**Homo sapiens LALBA – Alpha-lactalbumin**

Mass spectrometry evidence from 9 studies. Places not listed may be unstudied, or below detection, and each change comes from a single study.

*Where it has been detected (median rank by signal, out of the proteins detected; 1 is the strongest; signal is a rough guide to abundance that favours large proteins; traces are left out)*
* breast milk  no. 1 of 460 (1 study)
* feces  no. 98 of 610 (1 study)
* amniotic fluid  no. 1100 of 1800 (1 study)
* municipal wastewater influent (microbial community with Homo sapiens)  no. 3200 of 9000 (1 study)

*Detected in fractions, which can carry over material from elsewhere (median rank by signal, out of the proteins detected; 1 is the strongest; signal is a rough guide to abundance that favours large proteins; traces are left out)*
* breast milk, milk serum  no. 3 of 200 (1 study)
* milk, extracellular vesicles  no. 15 of 140 (1 study)

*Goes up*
* about 31-33 weeks vs about 20 weeks of gestation, in albumin-depleted amniotic fluid from pregnant women: 2.3x (n=7)
* about 31-33 weeks vs about 26 weeks of gestation, in albumin-depleted amniotic fluid from pregnant women: 1.7x (n=7)

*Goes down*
* COVID-19 patients vs healthy controls, in high-abundance-protein-depleted serum from adult humans: 1.3x (n=7)

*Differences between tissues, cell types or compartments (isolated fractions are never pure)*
* milk fat globule membrane fraction vs intact milk fat globules, in washed milk fat globules from human breast milk: 2.4x higher (n=12)